Title: Proteome of activated mouse CD8+ T cells (rows 1–180 of 2165)

CD8+ T cells from wild-type mice were activated in vitro and analysed whole by label-free mass spectrometry. They served as the control group in a study of how protein neddylation, the attachment of the ubiquitin-like protein NEDD8 to substrates, shapes T-cell metabolism and anti-tumour function.

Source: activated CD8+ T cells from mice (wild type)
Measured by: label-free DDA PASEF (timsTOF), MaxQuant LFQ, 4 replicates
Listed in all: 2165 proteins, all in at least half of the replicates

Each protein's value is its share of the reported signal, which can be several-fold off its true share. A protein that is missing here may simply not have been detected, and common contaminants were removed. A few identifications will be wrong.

{"gene name": "H4c1", "protein id": "P62806", "description": "Histone H4", "abundance (%)": 3.9}
{"gene name": "Actg1", "protein id": "P63260", "description": "Actin, cytoplasmic 2", "abundance (%)": 3.1}
{"gene name": "H2ac12/H2aj/H2ac15/…", "protein id": "Q8CGP6", "description": "Histone H2A type 1-H", "abundance (%)": 2.3}
{"gene name": "Hist1h2bp/H2bc12/H2bc4/…", "protein id": "Q8CGP2", "description": "Histone H2B type 1-P", "abundance (%)": 2.1}
{"gene name": "Gapdh", "protein id": "P16858", "description": "Glyceraldehyde-3-phosphate dehydrogenase", "abundance (%)": 2}
{"gene name": "Eno1", "protein id": "P17182", "description": "Alpha-enolase", "abundance (%)": 1.2}
{"gene name": "H3c2", "protein id": "P84228", "description": "Histone H3.2", "abundance (%)": 1.2}
{"gene name": "Hsp90ab1", "protein id": "P11499", "description": "Heat shock protein HSP 90-beta", "abundance (%)": 1.1}
{"gene name": "Ldha", "protein id": "P06151", "description": "L-lactate dehydrogenase A chain", "abundance (%)": 0.95}
{"gene name": "Eef1a1", "protein id": "P10126", "description": "Elongation factor 1-alpha 1", "abundance (%)": 0.84}
{"gene name": "H1-2", "protein id": "P15864", "description": "Histone H1.2", "abundance (%)": 0.84}
{"gene name": "Ptma", "protein id": "P26350", "description": "Prothymosin alpha", "abundance (%)": 0.81}
{"gene name": "Pkm", "protein id": "P52480", "description": "Pyruvate kinase PKM", "abundance (%)": 0.76}
{"gene name": "Aldoa", "protein id": "P05064", "description": "Fructose-bisphosphate aldolase A", "abundance (%)": 0.73}
{"gene name": "Tuba1b", "protein id": "P05213", "description": "Tubulin alpha-1B chain", "abundance (%)": 0.67}
{"gene name": "Tubb5", "protein id": "P99024", "description": "Tubulin beta-5 chain", "abundance (%)": 0.65}
{"gene name": "Ncl", "protein id": "P09405", "description": "Nucleolin", "abundance (%)": 0.64}
{"gene name": "Hspa8", "protein id": "P63017", "description": "Heat shock cognate 71 kDa protein", "abundance (%)": 0.62}
{"gene name": "Pgk1", "protein id": "P09411", "description": "Phosphoglycerate kinase 1", "abundance (%)": 0.61}
{"gene name": "Tubb4b/Tubb4a", "protein id": "P68372", "description": "Tubulin beta-4B chain", "abundance (%)": 0.58}
{"gene name": "Ppia", "protein id": "P17742", "description": "Peptidyl-prolyl cis-trans isomerase A", "abundance (%)": 0.54}
{"gene name": "Tpi1", "protein id": "P17751", "description": "Triosephosphate isomerase", "abundance (%)": 0.48}
{"gene name": "Rps27a/Uba52/Ubb/…", "protein id": "P62983", "description": "Ubiquitin-ribosomal protein eS31 fusion protein", "abundance (%)": 0.45}
{"gene name": "Hnrnpa3", "protein id": "Q8BG05", "description": "Heterogeneous nuclear ribonucleoprotein A3", "abundance (%)": 0.41}
{"gene name": "Rplp2", "protein id": "P99027", "description": "Large ribosomal subunit protein P2", "abundance (%)": 0.39}
{"gene name": "H1-4", "protein id": "P43274", "description": "Histone H1.4", "abundance (%)": 0.39}
{"gene name": "Cfl1", "protein id": "P18760", "description": "Cofilin-1", "abundance (%)": 0.38}
{"gene name": "Hnrnpa1", "protein id": "P49312", "description": "Heterogeneous nuclear ribonucleoprotein A1", "abundance (%)": 0.38}
{"gene name": "Hnrnpa2b1", "protein id": "O88569", "description": "Heterogeneous nuclear ribonucleoproteins A2/B1", "abundance (%)": 0.38}
{"gene name": "Hnrnpab", "protein id": "Q99020", "description": "Heterogeneous nuclear ribonucleoprotein A/B", "abundance (%)": 0.38}
{"gene name": "Hsp90aa1", "protein id": "P07901", "description": "Heat shock protein HSP 90-alpha", "abundance (%)": 0.37}
{"gene name": "Gzmb", "protein id": "P04187", "description": "Granzyme B(G,H)", "abundance (%)": 0.36}
{"gene name": "Npm1", "protein id": "Q61937", "description": "Nucleophosmin", "abundance (%)": 0.34}
{"gene name": "Ywhaz", "protein id": "P63101", "description": "14-3-3 protein zeta/delta", "abundance (%)": 0.34}
{"gene name": "Rpl18", "protein id": "P35980", "description": "Large ribosomal subunit protein eL18", "abundance (%)": 0.33}
{"gene name": "Atp5f1b", "protein id": "P56480", "description": "ATP synthase F(1) complex catalytic subunit beta, mitochondrial", "abundance (%)": 0.33}
{"gene name": "Lcp1", "protein id": "Q61233", "description": "Plastin-2", "abundance (%)": 0.33}
{"gene name": "Rpl23a", "protein id": "P62751", "description": "Large ribosomal subunit protein uL23", "abundance (%)": 0.32}
{"gene name": "Ran", "protein id": "P62827", "description": "GTP-binding nuclear protein Ran", "abundance (%)": 0.32}
{"gene name": "Calm3/Calm2/Calm1", "protein id": "P0DP28", "description": "Calmodulin-3", "abundance (%)": 0.3}
{"gene name": "Hspd1", "protein id": "P63038", "description": "60 kDa heat shock protein, mitochondrial", "abundance (%)": 0.29}
{"gene name": "Rps8", "protein id": "P62242", "description": "Small ribosomal subunit protein eS8", "abundance (%)": 0.29}
{"gene name": "Rps18", "protein id": "P62270", "description": "Small ribosomal subunit protein uS13", "abundance (%)": 0.28}
{"gene name": "Rpl27a", "protein id": "P14115", "description": "Large ribosomal subunit protein uL15", "abundance (%)": 0.27}
{"gene name": "Rpsa", "protein id": "P14206", "description": "Small ribosomal subunit protein uS2", "abundance (%)": 0.27}
{"gene name": "Hnrnpk", "protein id": "P61979", "description": "Heterogeneous nuclear ribonucleoprotein K", "abundance (%)": 0.27}
{"gene name": "Eef2", "protein id": "P58252", "description": "Elongation factor 2", "abundance (%)": 0.27}
{"gene name": "Slc25a5", "protein id": "P51881", "description": "ADP/ATP translocase 2", "abundance (%)": 0.27}
{"gene name": "H1-5", "protein id": "P43276", "description": "Histone H1.5", "abundance (%)": 0.27}
{"gene name": "Naca", "protein id": "Q60817", "description": "Nascent polypeptide-associated complex subunit alpha", "abundance (%)": 0.27}
{"gene name": "Rps16", "protein id": "P14131", "description": "Small ribosomal subunit protein uS9", "abundance (%)": 0.26}
{"gene name": "Rpl19", "protein id": "P84099", "description": "Large ribosomal subunit protein eL19", "abundance (%)": 0.26}
{"gene name": "Rpl7a", "protein id": "P12970", "description": "Large ribosomal subunit protein eL8", "abundance (%)": 0.26}
{"gene name": "Set", "protein id": "Q9EQU5", "description": "Protein SET", "abundance (%)": 0.26}
{"gene name": "Eif4a1", "protein id": "P60843", "description": "Eukaryotic initiation factor 4A-I", "abundance (%)": 0.25}
{"gene name": "Rps6", "protein id": "P62754", "description": "Small ribosomal subunit protein eS6", "abundance (%)": 0.25}
{"gene name": "Rplp0", "protein id": "P14869", "description": "Large ribosomal subunit protein uL10", "abundance (%)": 0.25}
{"gene name": "Prpf8", "protein id": "Q99PV0", "description": "Pre-mRNA-processing-splicing factor 8", "abundance (%)": 0.24}
{"gene name": "Eef1g", "protein id": "Q9D8N0", "description": "Elongation factor 1-gamma", "abundance (%)": 0.23}
{"gene name": "Ywhae", "protein id": "P62259", "description": "14-3-3 protein epsilon", "abundance (%)": 0.23}
{"gene name": "Hnrnpu", "protein id": "Q8VEK3", "description": "Heterogeneous nuclear ribonucleoprotein U", "abundance (%)": 0.23}
{"gene name": "Pcna", "protein id": "P17918", "description": "Proliferating cell nuclear antigen", "abundance (%)": 0.23}
{"gene name": "Rpl4", "protein id": "Q9D8E6", "description": "Large ribosomal subunit protein uL4", "abundance (%)": 0.23}
{"gene name": "Pgam1", "protein id": "Q9DBJ1", "description": "Phosphoglycerate mutase 1", "abundance (%)": 0.23}
{"gene name": "Rack1", "protein id": "P68040", "description": "Small ribosomal subunit protein RACK1", "abundance (%)": 0.22}
{"gene name": "Rpl11", "protein id": "Q9CXW4", "description": "Large ribosomal subunit protein uL5", "abundance (%)": 0.22}
{"gene name": "Rpl14", "protein id": "Q9CR57", "description": "Large ribosomal subunit protein eL14", "abundance (%)": 0.22}
{"gene name": "Hspa5", "protein id": "P20029", "description": "Endoplasmic reticulum chaperone BiP", "abundance (%)": 0.22}
{"gene name": "Rpl13a", "protein id": "P19253", "description": "Large ribosomal subunit protein uL13", "abundance (%)": 0.22}
{"gene name": "Msn", "protein id": "P26041", "description": "Moesin", "abundance (%)": 0.22}
{"gene name": "Rpl13", "protein id": "P47963", "description": "Large ribosomal subunit protein eL13", "abundance (%)": 0.22}
{"gene name": "Rpl37a", "protein id": "P61514", "description": "Large ribosomal subunit protein eL43", "abundance (%)": 0.22}
{"gene name": "Rpl7", "protein id": "P14148", "description": "Large ribosomal subunit protein uL30", "abundance (%)": 0.21}
{"gene name": "Tkt", "protein id": "P40142", "description": "Transketolase", "abundance (%)": 0.21}
{"gene name": "Rps3", "protein id": "P62908", "description": "Small ribosomal subunit protein uS3", "abundance (%)": 0.21}
{"gene name": "Pcbp1", "protein id": "P60335", "description": "Poly(rC)-binding protein 1", "abundance (%)": 0.21}
{"gene name": "Rpl23", "protein id": "P62830", "description": "Large ribosomal subunit protein uL14", "abundance (%)": 0.21}
{"gene name": "Rpl24", "protein id": "Q8BP67", "description": "Large ribosomal subunit protein eL24", "abundance (%)": 0.2}
{"gene name": "Rpl27", "protein id": "P61358", "description": "Large ribosomal subunit protein eL27", "abundance (%)": 0.2}
{"gene name": "Rps25", "protein id": "P62852", "description": "Small ribosomal subunit protein eS25", "abundance (%)": 0.2}
{"gene name": "Mif", "protein id": "P34884", "description": "Macrophage migration inhibitory factor", "abundance (%)": 0.2}
{"gene name": "Rps14", "protein id": "P62264", "description": "Small ribosomal subunit protein uS11", "abundance (%)": 0.2}
{"gene name": "Rpl6", "protein id": "P47911", "description": "Large ribosomal subunit protein eL6", "abundance (%)": 0.2}
{"gene name": "Rps2", "protein id": "P25444", "description": "Small ribosomal subunit protein uS5", "abundance (%)": 0.2}
{"gene name": "Atp5f1a", "protein id": "Q03265", "description": "ATP synthase F(1) complex subunit alpha, mitochondrial", "abundance (%)": 0.19}
{"gene name": "Hsp90b1", "protein id": "P08113", "description": "Endoplasmin", "abundance (%)": 0.19}
{"gene name": "Rpl17", "protein id": "Q9CPR4", "description": "Large ribosomal subunit protein uL22", "abundance (%)": 0.19}
{"gene name": "Rps15a", "protein id": "P62245", "description": "Small ribosomal subunit protein uS8", "abundance (%)": 0.19}
{"gene name": "Nap1l1", "protein id": "P28656", "description": "Nucleosome assembly protein 1-like 1", "abundance (%)": 0.19}
{"gene name": "Cse1l", "protein id": "Q9ERK4", "description": "Exportin-2", "abundance (%)": 0.19}
{"gene name": "Rpl12", "protein id": "P35979", "description": "Large ribosomal subunit protein uL11", "abundance (%)": 0.18}
{"gene name": "Shmt2", "protein id": "Q9CZN7", "description": "Serine hydroxymethyltransferase, mitochondrial", "abundance (%)": 0.18}
{"gene name": "Calr", "protein id": "P14211", "description": "Calreticulin", "abundance (%)": 0.18}
{"gene name": "Fau", "protein id": "P62862", "description": "Ubiquitin-like FUBI-ribosomal protein eS30 fusion protein", "abundance (%)": 0.18}
{"gene name": "Rps5", "protein id": "P97461", "description": "Small ribosomal subunit protein uS7", "abundance (%)": 0.18}
{"gene name": "Hnrnpd", "protein id": "Q60668", "description": "Heterogeneous nuclear ribonucleoprotein D0", "abundance (%)": 0.18}
{"gene name": "Srsf7", "protein id": "Q8BL97", "description": "Serine/arginine-rich splicing factor 7", "abundance (%)": 0.18}
{"gene name": "Eef1b", "protein id": "O70251", "description": "Elongation factor 1-beta", "abundance (%)": 0.18}
{"gene name": "Rps9", "protein id": "Q6ZWN5", "description": "Small ribosomal subunit protein uS4", "abundance (%)": 0.18}
{"gene name": "Mdh2", "protein id": "P08249", "description": "Malate dehydrogenase, mitochondrial", "abundance (%)": 0.17}
{"gene name": "Rpl22", "protein id": "P67984", "description": "Large ribosomal subunit protein eL22", "abundance (%)": 0.17}
{"gene name": "Ptprc", "protein id": "P06800", "description": "Receptor-type tyrosine-protein phosphatase C", "abundance (%)": 0.17}
{"gene name": "Rpl15", "protein id": "Q9CZM2", "description": "Large ribosomal subunit protein eL15", "abundance (%)": 0.17}
{"gene name": "Rps13", "protein id": "P62301", "description": "Small ribosomal subunit protein uS15", "abundance (%)": 0.17}
{"gene name": "Hnrnpc", "protein id": "Q9Z204", "description": "Heterogeneous nuclear ribonucleoproteins C1/C2", "abundance (%)": 0.17}
{"gene name": "Ttn", "protein id": "A2ASS6", "description": "Titin", "abundance (%)": 0.17}
{"gene name": "Anp32a", "protein id": "O35381", "description": "Acidic leucine-rich nuclear phosphoprotein 32 family member A", "abundance (%)": 0.17}
{"gene name": "Hspa9", "protein id": "P38647", "description": "Stress-70 protein, mitochondrial", "abundance (%)": 0.16}
{"gene name": "Thy1", "protein id": "P01831", "description": "Thy-1 membrane glycoprotein", "abundance (%)": 0.16}
{"gene name": "Pa2g4", "protein id": "P50580", "description": "Proliferation-associated protein 2G4", "abundance (%)": 0.16}
{"gene name": "Rpl21", "protein id": "O09167", "description": "Large ribosomal subunit protein eL21", "abundance (%)": 0.16}
{"gene name": "Rpl31", "protein id": "P62900", "description": "Large ribosomal subunit protein eL31", "abundance (%)": 0.16}
{"gene name": "Rps19", "protein id": "Q9CZX8", "description": "Small ribosomal subunit protein eS19", "abundance (%)": 0.16}
{"gene name": "Rps26", "protein id": "P62855", "description": "Small ribosomal subunit protein eS26", "abundance (%)": 0.16}
{"gene name": "Cct7", "protein id": "P80313", "description": "T-complex protein 1 subunit eta", "abundance (%)": 0.16}
{"gene name": "Rps27", "protein id": "Q6ZWU9", "description": "Small ribosomal subunit protein eS27", "abundance (%)": 0.16}
{"gene name": "Cct8", "protein id": "P42932", "description": "T-complex protein 1 subunit theta", "abundance (%)": 0.16}
{"gene name": "Rpl30", "protein id": "P62889", "description": "Large ribosomal subunit protein eL30", "abundance (%)": 0.16}
{"gene name": "Phgdh", "protein id": "Q61753", "description": "D-3-phosphoglycerate dehydrogenase", "abundance (%)": 0.16}
{"gene name": "Hnrnpf", "protein id": "Q9Z2X1", "description": "Heterogeneous nuclear ribonucleoprotein F", "abundance (%)": 0.16}
{"gene name": "Tpm3/Tpm1", "protein id": "P21107", "description": "Tropomyosin alpha-3 chain", "abundance (%)": 0.16}
{"gene name": "Nme2", "protein id": "Q01768", "description": "Nucleoside diphosphate kinase B", "abundance (%)": 0.16}
{"gene name": "Rps24", "protein id": "P62849", "description": "Small ribosomal subunit protein eS24", "abundance (%)": 0.15}
{"gene name": "Srsf2", "protein id": "Q62093", "description": "Serine/arginine-rich splicing factor 2", "abundance (%)": 0.15}
{"gene name": "Cct2", "protein id": "P80314", "description": "T-complex protein 1 subunit beta", "abundance (%)": 0.15}
{"gene name": "Coro1a", "protein id": "O89053", "description": "Coronin-1A", "abundance (%)": 0.15}
{"gene name": "Rpl26", "protein id": "P61255", "description": "Large ribosomal subunit protein uL24", "abundance (%)": 0.15}
{"gene name": "Uba1", "protein id": "Q02053", "description": "Ubiquitin-like modifier-activating enzyme 1", "abundance (%)": 0.15}
{"gene name": "Ybx1", "protein id": "P62960", "description": "Y-box-binding protein 1", "abundance (%)": 0.15}
{"gene name": "Cct5", "protein id": "P80316", "description": "T-complex protein 1 subunit epsilon", "abundance (%)": 0.15}
{"gene name": "H1-1", "protein id": "P43275", "description": "Histone H1.1", "abundance (%)": 0.14}
{"gene name": "Rps4x", "protein id": "P62702", "description": "Small ribosomal subunit protein eS4", "abundance (%)": 0.14}
{"gene name": "Pdia3", "protein id": "P27773", "description": "Protein disulfide-isomerase A3", "abundance (%)": 0.14}
{"gene name": "Rpl5", "protein id": "P47962", "description": "Large ribosomal subunit protein uL18", "abundance (%)": 0.14}
{"gene name": "Ddx5", "protein id": "Q61656", "description": "Probable ATP-dependent RNA helicase DDX5", "abundance (%)": 0.14}
{"gene name": "Rpl3", "protein id": "P27659", "description": "Large ribosomal subunit protein uL3", "abundance (%)": 0.14}
{"gene name": "Eef1d", "protein id": "P57776", "description": "Elongation factor 1-delta", "abundance (%)": 0.14}
{"gene name": "Gpi", "protein id": "P06745", "description": "Glucose-6-phosphate isomerase", "abundance (%)": 0.14}
{"gene name": "Stip1", "protein id": "Q60864", "description": "Stress-induced-phosphoprotein 1", "abundance (%)": 0.14}
{"gene name": "Hnrnpm", "protein id": "Q9D0E1", "description": "Heterogeneous nuclear ribonucleoprotein M", "abundance (%)": 0.13}
{"gene name": "Hmgb1", "protein id": "P63158", "description": "High mobility group protein B1", "abundance (%)": 0.13}
{"gene name": "Nolc1", "protein id": "E9Q5C9", "description": "Nucleolar and coiled-body phosphoprotein 1", "abundance (%)": 0.13}
{"gene name": "Eif5a", "protein id": "P63242", "description": "Eukaryotic translation initiation factor 5A-1", "abundance (%)": 0.13}
{"gene name": "Cct6a", "protein id": "P80317", "description": "T-complex protein 1 subunit zeta", "abundance (%)": 0.13}
{"gene name": "Arhgdib", "protein id": "Q61599", "description": "Rho GDP-dissociation inhibitor 2", "abundance (%)": 0.13}
{"gene name": "P4hb", "protein id": "P09103", "description": "Protein disulfide-isomerase", "abundance (%)": 0.13}
{"gene name": "Hnrnph1", "protein id": "O35737", "description": "Heterogeneous nuclear ribonucleoprotein H", "abundance (%)": 0.13}
{"gene name": "Rbbp4", "protein id": "Q60972", "description": "Histone-binding protein RBBP4", "abundance (%)": 0.13}
{"gene name": "Rpl9", "protein id": "P51410", "description": "Large ribosomal subunit protein uL6", "abundance (%)": 0.13}
{"gene name": "Rps3a", "protein id": "P97351", "description": "Small ribosomal subunit protein eS1", "abundance (%)": 0.13}
{"gene name": "Vdac1", "protein id": "Q60932", "description": "Non-selective voltage-gated ion channel VDAC1", "abundance (%)": 0.13}
{"gene name": "Rpl10/Rpl10l", "protein id": "Q6ZWV3", "description": "Large ribosomal subunit protein uL16", "abundance (%)": 0.12}
{"gene name": "C1qbp", "protein id": "O35658", "description": "Complement component 1 Q subcomponent-binding protein, mitochondrial", "abundance (%)": 0.12}
{"gene name": "Pfn1", "protein id": "P62962", "description": "Profilin-1", "abundance (%)": 0.12}
{"gene name": "Cct3", "protein id": "P80318", "description": "T-complex protein 1 subunit gamma", "abundance (%)": 0.12}
{"gene name": "Psme1", "protein id": "P97371", "description": "Proteasome activator complex subunit 1", "abundance (%)": 0.12}
{"gene name": "Pabpc1", "protein id": "P29341", "description": "Polyadenylate-binding protein 1", "abundance (%)": 0.12}
{"gene name": "Rpl35", "protein id": "Q6ZWV7", "description": "Large ribosomal subunit protein uL29", "abundance (%)": 0.12}
{"gene name": "Cct4", "protein id": "P80315", "description": "T-complex protein 1 subunit delta", "abundance (%)": 0.12}
{"gene name": "Rps23", "protein id": "P62267", "description": "Small ribosomal subunit protein uS12", "abundance (%)": 0.12}
{"gene name": "Ddx39a", "protein id": "Q8VDW0", "description": "ATP-dependent RNA helicase DDX39A", "abundance (%)": 0.12}
{"gene name": "Ranbp1", "protein id": "P34022", "description": "Ran-specific GTPase-activating protein", "abundance (%)": 0.12}
{"gene name": "Canx", "protein id": "P35564", "description": "Calnexin", "abundance (%)": 0.12}
{"gene name": "Arhgdia", "protein id": "Q99PT1", "description": "Rho GDP-dissociation inhibitor 1", "abundance (%)": 0.12}
{"gene name": "Mdh1", "protein id": "P14152", "description": "Malate dehydrogenase, cytoplasmic", "abundance (%)": 0.12}
{"gene name": "Pfkp", "protein id": "Q9WUA3", "description": "ATP-dependent 6-phosphofructokinase, platelet type", "abundance (%)": 0.12}
{"gene name": "Rps11", "protein id": "P62281", "description": "Small ribosomal subunit protein uS17", "abundance (%)": 0.11}
{"gene name": "Rpl10a", "protein id": "P53026", "description": "Large ribosomal subunit protein uL1", "abundance (%)": 0.11}
{"gene name": "Vcp", "protein id": "Q01853", "description": "Transitional endoplasmic reticulum ATPase", "abundance (%)": 0.11}
{"gene name": "Rpl18a", "protein id": "P62717", "description": "Large ribosomal subunit protein eL20", "abundance (%)": 0.11}
{"gene name": "Erh", "protein id": "P84089", "description": "Enhancer of rudimentary homolog", "abundance (%)": 0.11}
{"gene name": "Ppib", "protein id": "P24369", "description": "Peptidyl-prolyl cis-trans isomerase B", "abundance (%)": 0.11}
{"gene name": "Rps7", "protein id": "P62082", "description": "Small ribosomal subunit protein eS7", "abundance (%)": 0.11}
{"gene name": "Hnrnpl", "protein id": "Q8R081", "description": "Heterogeneous nuclear ribonucleoprotein L", "abundance (%)": 0.11}
{"gene name": "Nono", "protein id": "Q99K48", "description": "Non-POU domain-containing octamer-binding protein", "abundance (%)": 0.11}
{"gene name": "Srsf3", "protein id": "P84104", "description": "Serine/arginine-rich splicing factor 3", "abundance (%)": 0.11}
{"gene name": "Prdx1", "protein id": "P35700", "description": "Peroxiredoxin-1", "abundance (%)": 0.11}
{"gene name": "Eif4h", "protein id": "Q9WUK2", "description": "Eukaryotic translation initiation factor 4H", "abundance (%)": 0.11}
{"gene name": "Tcp1", "protein id": "P11983", "description": "T-complex protein 1 subunit alpha", "abundance (%)": 0.11}
{"gene name": "Hspa4", "protein id": "Q61316", "description": "Heat shock 70 kDa protein 4", "abundance (%)": 0.11}

Histones, cytoskeletal actin and tubulin, and glycolytic enzymes (Gapdh, Eno1, Ldha, Pkm, Aldoa, Pgk1, Tpi1) dominate the most abundant proteins, as expected for proliferating activated lymphocytes that rely heavily on glycolysis. The cytotoxic protease granzyme B and the leukocyte actin-bundling protein plastin-2 also rank high, consistent with effector CD8+ T cells. Values are each protein's share of the total measured protein signal, not absolute amounts.